# BFSP2 Phakinin, Homo sapiens [Q13515]

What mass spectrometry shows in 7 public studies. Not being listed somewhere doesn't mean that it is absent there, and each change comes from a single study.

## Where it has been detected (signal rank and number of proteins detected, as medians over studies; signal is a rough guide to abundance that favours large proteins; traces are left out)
lens [rank 12 of 880 (2 studies, 9 to 14)]
anterior lens capsule [rank 370 of 5500 (1 study)]
iPSC-derived neural stem cells [rank 910 of 1500 (1 study)]
iPSC-derived neural stem cells (Homo sapiens with Zika virus) [rank 1000 of 1500 (1 study)]
iPSC-derived neural stem cells (Homo sapiens with Dengue virus) [rank 1000 of 1500 (1 study)]

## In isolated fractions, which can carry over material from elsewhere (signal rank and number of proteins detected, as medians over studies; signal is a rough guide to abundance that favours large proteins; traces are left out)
lens, urea-insoluble fraction [rank 7 of 400 (1 study)]
hippocampus, RIPA buffer extract [rank 710 of 4200 (1 study)]
retina, lysis buffer extract [rank 970 of 4400 (1 study)]
retina, RIPA buffer extract [rank 1000 of 4600 (1 study)]
hippocampus, lysis buffer extract [rank 1100 of 4300 (1 study)]

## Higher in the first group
human ASC/TERT1 adipose-derived mesenchymal stem cells carrying an empty vector | osteogenic induction for 14 days vs growth medium (day 0), mock control cells | 8.3× (n=3)